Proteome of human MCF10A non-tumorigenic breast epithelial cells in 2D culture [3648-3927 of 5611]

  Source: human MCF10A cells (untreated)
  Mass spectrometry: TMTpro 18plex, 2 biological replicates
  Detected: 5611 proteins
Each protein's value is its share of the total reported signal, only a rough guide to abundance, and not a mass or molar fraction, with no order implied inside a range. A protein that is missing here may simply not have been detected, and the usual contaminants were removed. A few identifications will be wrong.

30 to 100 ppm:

| gene | name |
| --- | --- |
| AAGAB | Alpha- and gamma-adaptin-binding protein p34 |
| AAR2 | Protein AAR2 homolog |
| ABHD11 | sn-1-specific diacylglycerol lipase ABHD11 |
| ABRAXAS2 | BRISC complex subunit Abraxas 2 |
| ACBD6 | Acyl-CoA-binding domain-containing protein 6 |
| ACTR6 | Actin-related protein 6 |
| ADAM15 | Disintegrin and metalloproteinase domain-containing protein 15 |
| AGRN | Agrin |
| AIF1L | Allograft inflammatory factor 1-like |
| AKT2 | RAC-beta serine/threonine-protein kinase |
| ALAS1 | 5-aminolevulinate synthase, non-specific, mitochondrial |
| ANKRD52 | Serine/threonine-protein phosphatase 6 regulatory ankyrin repeat subunit C |
| APOO | MICOS complex subunit MIC26 |
| APPL1 | DCC-interacting protein 13-alpha |
| ARHGAP32 | Rho GTPase-activating protein 32 |
| ARHGEF28 | Rho guanine nucleotide exchange factor 28 |
| ARID1B | AT-rich interactive domain-containing protein 1B |
| ARID2 | AT-rich interactive domain-containing protein 2 |
| ARMC8 | Armadillo repeat-containing protein 8 |
| ARPP19 | cAMP-regulated phosphoprotein 19 |
| ATAD3B | ATPase family AAA domain-containing protein 3B |
| ATG12 | Ubiquitin-like protein ATG12 |
| ATG4A | Cysteine protease ATG4A |
| ATG9A | Autophagy-related protein 9A |
| ATP6V1B2 | V-type proton ATPase subunit B, brain isoform |
| ATP6V1F | V-type proton ATPase subunit F |
| ATP8B1 | Phospholipid-transporting ATPase IC |
| BCAR3 | Breast cancer anti-estrogen resistance protein 3 |
| BCL2L1 | Bcl-2-like protein 1 |
| BEND3 | BEN domain-containing protein 3 |
| BLOC1S1 | Biogenesis of lysosome-related organelles complex 1 subunit 1 |
| BRD9 | Bromodomain-containing protein 9 |
| C5orf24 | UPF0461 protein C5orf24 |
| CAPN7 | Calpain-7 |
| CASZ1 | Zinc finger protein castor homolog 1 |
| CBL | E3 ubiquitin-protein ligase CBL |
| CBR4 | 3-oxoacyl-[acyl-carrier-protein] reductase |
| CBX1 | Chromobox protein homolog 1 |
| CCDC12 | Coiled-coil domain-containing protein 12 |
| CCDC59 | Thyroid transcription factor 1-associated protein 26 |
| CCDC91 | Coiled-coil domain-containing protein 91 |
| CCNK | Cyclin-K |
| CD47 | Leukocyte surface antigen CD47 |
| CDC42BPG | Serine/threonine-protein kinase MRCK gamma |
| CEMIP2 | Cell surface hyaluronidase CEMIP2 |
| CENPC | Centromere protein C |
| CENPQ | Centromere protein Q |
| CEP44 | Centrosomal protein of 44 kDa |
| CEP97 | Centrosomal protein of 97 kDa |
| CGN | Cingulin |
| CHD7 | Chromodomain-helicase-DNA-binding protein 7 |
| CHMP1A | Charged multivesicular body protein 1a |
| CHMP7 | Charged multivesicular body protein 7 |
| CLEC16A | Protein CLEC16A |
| CLPTM1 | Putative lipid scramblase CLPTM1 |
| COBL | Protein cordon-bleu |
| COG6 | Conserved oligomeric Golgi complex subunit 6 |
| COG8 | Conserved oligomeric Golgi complex subunit 8 |
| COMMD2 | COMM domain-containing protein 2 |
| COMMD8 | COMM domain-containing protein 8 |
| CORO2A | Coronin-2A |
| COX15 | Heme A synthase COX15 |
| CREBBP | CREB-binding protein |
| CRTC1 | CREB-regulated transcription coactivator 1 |
| CRYZL1 | Quinone oxidoreductase-like protein 1 |
| CSTF1 | Cleavage stimulation factor subunit 1 |
| CYB5A | Cytochrome b5 |
| DDX55 | ATP-dependent RNA helicase DDX55 |
| DENND4A | C-myc promoter-binding protein |
| DENND4C | DENN domain-containing protein 4C |
| DGLUCY | D-glutamate cyclase, mitochondrial |
| DIP2A | Disco-interacting protein 2 homolog A |
| DNASE2 | Deoxyribonuclease-2-alpha |
| DYNLL2 | Dynein light chain 2, cytoplasmic |
| DYRK1A | Dual specificity tyrosine-phosphorylation-regulated kinase 1A |
| EARS2 | Nondiscriminating glutamyl-tRNA synthetase EARS2, mitochondrial |
| EEF2K | Eukaryotic elongation factor 2 kinase |
| EIF2AK4 | eIF-2-alpha kinase GCN2 |
| EIF4ENIF1 | Eukaryotic translation initiation factor 4E transporter |
| EIPR1 | EARP and GARP complex-interacting protein 1 |
| ELMO2 | Engulfment and cell motility protein 2 |
| EMC7 | Endoplasmic reticulum membrane protein complex subunit 7 |
| ENDOD1 | Endonuclease domain-containing 1 protein |
| ENO2 | Gamma-enolase |
| ENSA | Alpha-endosulfine |
| EPS8L1 | Epidermal growth factor receptor kinase substrate 8-like protein 1 |
| ERCC4 | DNA repair endonuclease XPF |
| EXOC5 | Exocyst complex component 5 |
| FAM111A | Serine protease FAM111A |
| FMNL2 | Formin-like protein 2 |
| FNBP1 | Formin-binding protein 1 |
| FOXP1 | Forkhead box protein P1 |
| GANC | Neutral alpha-glucosidase C |
| GNB1 | Guanine nucleotide-binding protein G(I)/G(S)/G(T) subunit beta-1 |
| GOLIM4 | Golgi integral membrane protein 4 |
| GOLM1 | Golgi membrane protein 1 |
| GTF2B | Transcription initiation factor IIB |
| GTSE1 | G2 and S phase-expressed protein 1 |
| HAGH | Hydroxyacylglutathione hydrolase, mitochondrial |
| HDHD2 | Haloacid dehalogenase-like hydrolase domain-containing protein 2 |
| HDHD3 | Haloacid dehalogenase-like hydrolase domain-containing protein 3 |
| HERC1 | Probable E3 ubiquitin-protein ligase HERC1 |
| HGS | Hepatocyte growth factor-regulated tyrosine kinase substrate |
| HPF1 | Histone PARylation factor 1 |
| HTRA2 | Serine protease HTRA2, mitochondrial |
| IRAK1 | Interleukin-1 receptor-associated kinase 1 |
| IRS1 | Insulin receptor substrate 1 |
| ITGB2 | Integrin beta-2 |
| ITM2B | Integral membrane protein 2B |
| IWS1 | Protein IWS1 homolog |
| KCNN4 | Intermediate conductance calcium-activated potassium channel protein 4 |
| KIF14 | Kinesin-like protein KIF14 |
| KIF3B | Kinesin-like protein KIF3B |
| KNOP1 | Lysine-rich nucleolar protein 1 |
| LAMTOR5 | Ragulator complex protein LAMTOR5 |
| LRATD2 | Protein LRATD2 |
| LRCH1 | Leucine-rich repeat and calponin homology domain-containing protein 1 |
| MACO1 | Macoilin |
| MAN1B1 | Endoplasmic reticulum mannosyl-oligosaccharide 1,2-alpha-mannosidase |
| MAN2C1 | Alpha-mannosidase 2C1 |
| MAP7D1 | MAP7 domain-containing protein 1 |
| MAP7D3 | MAP7 domain-containing protein 3 |
| MAPRE3 | Microtubule-associated protein RP/EB family member 3 |
| MARF1 | Meiosis regulator and mRNA stability factor 1 |
| MED4 | Mediator of RNA polymerase II transcription subunit 4 |
| MED8 | Mediator of RNA polymerase II transcription subunit 8 |
| MEN1 | Menin |
| MGST3 | Glutathione S-transferase 3, mitochondrial |
| MICAL1 | [F-actin]-monooxygenase MICAL1 |
| MICALL2 | MICAL-like protein 2 |
| MINPP1 | Multiple inositol polyphosphate phosphatase 1 |
| MRPL16 | Large ribosomal subunit protein uL16m |
| MRPL27 | Large ribosomal subunit protein bL27m |
| MRPL53 | Large ribosomal subunit protein mL53 |
| MRPS24 | Small ribosomal subunit protein uS3m |
| MRS2 | Magnesium transporter MRS2 homolog, mitochondrial |
| MSL3 | MSL complex subunit 3 |
| MTARC2 | Mitochondrial amidoxime reducing component 2 |
| MTFR1L | Mitochondrial fission regulator 1-like |
| MYADM | Myeloid-associated differentiation marker |
| MYD88 | Myeloid differentiation primary response protein MyD88 |
| NAA16 | N-alpha-acetyltransferase 16, NatA auxiliary subunit |
| NANP | N-acylneuraminate-9-phosphatase |
| NBN | Nibrin |
| NCOA7 | Nuclear receptor coactivator 7 |
| NDST1 | Bifunctional heparan sulfate N-deacetylase/N-sulfotransferase 1 |
| NDUFB1 | NADH dehydrogenase [ubiquinone] 1 beta subcomplex subunit 1 |
| NEDD1 | Protein NEDD1 |
| NFATC2IP | NFATC2-interacting protein |
| NHSL1 | NHS-like protein 1 |
| NKTR | NK-tumor recognition protein |
| NMRK1 | Nicotinamide riboside kinase 1 |
| NQO2 | Ribosyldihydronicotinamide dehydrogenase [quinone] |
| NSMAF | Protein FAN |
| NSMCE3 | Non-structural maintenance of chromosomes element 3 homolog |
| ORC4 | Origin recognition complex subunit 4 |
| OSBPL3 | Oxysterol-binding protein-related protein 3 |
| OTUD4 | OTU domain-containing protein 4 |
| P4HA2 | Prolyl 4-hydroxylase subunit alpha-2 |
| PARP9 | Protein mono-ADP-ribosyltransferase PARP9 |
| PAXBP1 | PAX3- and PAX7-binding protein 1 |
| PAXX | Protein PAXX |
| PBXIP1 | Pre-B-cell leukemia transcription factor-interacting protein 1 |
| PCF11 | Pre-mRNA cleavage complex 2 protein Pcf11 |
| PCIF1 | mRNA (2'-O-methyladenosine-N(6)-)-methyltransferase |
| PCTP | Phosphatidylcholine transfer protein |
| PDE8A | High affinity cAMP-specific and IBMX-insensitive 3',5'-cyclic phosphodiesterase 8A |
| PDZD11 | PDZ domain-containing protein 11 |
| PEPD | Xaa-Pro dipeptidase |
| PEX5 | Peroxisomal targeting signal 1 receptor |
| PFKFB3 | 6-phosphofructo-2-kinase/fructose-2,6-bisphosphatase 3 |
| PHF10 | PHD finger protein 10 |
| PHF2 | Lysine-specific demethylase PHF2 |
| PHRF1 | PHD and RING finger domain-containing protein 1 |
| PI4K2B | Phosphatidylinositol 4-kinase type 2-beta |
| PI4KB | Phosphatidylinositol 4-kinase beta |
| PIGK | GPI-anchor transamidase |
| PIK3CA | Phosphatidylinositol 4,5-bisphosphate 3-kinase catalytic subunit alpha isoform |
| PIKFYVE | 1-phosphatidylinositol 3-phosphate 5-kinase |
| PLD3 | 5'-3' exonuclease PLD3 |
| PNPLA6 | Patatin-like phospholipase domain-containing protein 6 |
| POLR2C | DNA-directed RNA polymerase II subunit RPB3 |
| PPIE | Peptidyl-prolyl cis-trans isomerase E |
| PPM1B | Protein phosphatase 1B |
| PPP1R3D | Protein phosphatase 1 regulatory subunit 3D |
| PREB | Guanine nucleotide-exchange factor SEC12 |
| PRKAA1 | 5'-AMP-activated protein kinase catalytic subunit alpha-1 |
| PTBP2 | Polypyrimidine tract-binding protein 2 |
| PTPMT1 | Phosphatidylglycerophosphatase and protein-tyrosine phosphatase 1 |
| PTPRU | Receptor-type tyrosine-protein phosphatase U |
| RAB13 | Ras-related protein Rab-13 |
| RAB27B | Ras-related protein Rab-27B |
| RABGEF1 | Rab5 GDP/GTP exchange factor |
| RAD54B | DNA repair and recombination protein RAD54B |
| RBIS | Ribosomal biogenesis factor |
| RBM5 | RNA-binding protein 5 |
| RBMXL1 | RNA binding motif protein, X-linked-like-1 |
| RGL2 | Ral guanine nucleotide dissociation stimulator-like 2 |
| RHOC | Rho-related GTP-binding protein RhoC |
| RIPK2 | Receptor-interacting serine/threonine-protein kinase 2 |
| RIPOR1 | Rho family-interacting cell polarization regulator 1 |
| RMND1 | Required for meiotic nuclear division protein 1 homolog |
| RMND5A | E3 ubiquitin-protein transferase RMND5A |
| RPA2 | Replication protein A 32 kDa subunit |
| RPE | Ribulose-phosphate 3-epimerase |
| RPRD2 | Regulation of nuclear pre-mRNA domain-containing protein 2 |
| RPUSD4 | Pseudouridylate synthase RPUSD4, mitochondrial |
| RRAS2 | Ras-related protein R-Ras2 |
| RREB1 | Ras-responsive element-binding protein 1 |
| RSL24D1 | Probable ribosome biogenesis protein RLP24 |
| RTL8C | Retrotransposon Gag-like protein 8C |
| SAP30BP | SAP30-binding protein |
| SCO1 | Protein SCO1 homolog, mitochondrial |
| SDR16C5 | Epidermal retinol dehydrogenase 2 |
| SEC11C | Signal peptidase complex catalytic subunit SEC11C |
| SETD2 | Histone-lysine N-methyltransferase SETD2 |
| SIPA1 | Signal-induced proliferation-associated protein 1 |
| SLC36A1 | Proton-coupled amino acid transporter 1 |
| SLC4A7 | Sodium bicarbonate cotransporter 3 |
| SLC7A11 | Cystine/glutamate transporter |
| SMAD2 | Mothers against decapentaplegic homolog 2 |
| SMYD3 | Histone-lysine N-methyltransferase SMYD3 |
| SPAST | Spastin |
| SPDL1 | Protein Spindly |
| SQSTM1 | Sequestosome-1 |
| SRSF10 | Serine/arginine-rich splicing factor 10 |
| SRSF2 | Serine/arginine-rich splicing factor 2 |
| SSR4 | Translocon-associated protein subunit delta |
| STAM2 | Signal transducing adapter molecule 2 |
| STAP2 | Signal-transducing adaptor protein 2 |
| STEAP3 | Metalloreductase STEAP3 |
| STK17B | Serine/threonine-protein kinase 17B |
| STK24 | Serine/threonine-protein kinase 24 |
| STK26 | Serine/threonine-protein kinase 26 |
| STX8 | Syntaxin-8 |
| SULT1A1 | Sulfotransferase 1A1 |
| SUMO1 | Small ubiquitin-related modifier 1 |
| TAF5 | Transcription initiation factor TFIID subunit 5 |
| TAF7 | Transcription initiation factor TFIID subunit 7 |
| TBC1D24 | TBC1 domain family member 24 |
| TERF2 | Telomeric repeat-binding factor 2 |
| TEX30 | Testis-expressed protein 30 |
| TFG | Protein TFG |
| TIMM50 | Mitochondrial import inner membrane translocase subunit TIM50 |
| TMED4 | Transmembrane emp24 domain-containing protein 4 |
| TMEM126A | Transmembrane protein 126A |
| TMEM131 | Transmembrane protein 131 |
| TMEM209 | Transmembrane protein 209 |
| TMEM30A | Cell cycle control protein 50A |
| TMLHE | Trimethyllysine dioxygenase, mitochondrial |
| TOR1AIP2 | Torsin-1A-interacting protein 2 |
| TP53RK | EKC/KEOPS complex subunit TP53RK |
| TPBG | Trophoblast glycoprotein |
| TPM1 | Tropomyosin alpha-1 chain |
| TPM2 | Tropomyosin beta chain |
| TRAPPC2B | Trafficking protein particle complex subunit 2B |
| TRAPPC6A | Trafficking protein particle complex subunit 6A |
| TRIM26 | Tripartite motif-containing protein 26 |
| TRMT112 | Multifunctional methyltransferase subunit TRM112-like protein |
| TTC39A | Tetratricopeptide repeat protein 39A |
| TTC39B | Tetratricopeptide repeat protein 39B |
| TUSC3 | Dolichyl-diphosphooligosaccharide--protein glycosyltransferase subunit TUSC3 |
| TXNRD3 | Thioredoxin reductase 3 |
| UBIAD1 | UbiA prenyltransferase domain-containing protein 1 |
| UCKL1 | Uridine-cytidine kinase-like 1 |
| UPF3B | Regulator of nonsense transcripts 3B |
| VAMP7 | Vesicle-associated membrane protein 7 |
| VKORC1L1 | Vitamin K epoxide reductase complex subunit 1-like protein 1 |
| VPS26C | Vacuolar protein sorting-associated protein 26C |
| WASHC3 | WASH complex subunit 3 |
| WASL | Actin nucleation-promoting factor WASL |
| WDR59 | GATOR2 complex protein WDR59 |
| WDR62 | WD repeat-containing protein 62 |
| WDR91 | WD repeat-containing protein 91 |
| WWP2 | NEDD4-like E3 ubiquitin-protein ligase WWP2 |
| YIPF3 | Protein YIPF3 |
| YTHDF3 | YTH domain-containing family protein 3 |
| ZFP91 | E3 ubiquitin-protein ligase ZFP91 |
| ZNF574 | Zinc finger protein 574 |
| ZNF827 | Zinc finger protein 827 |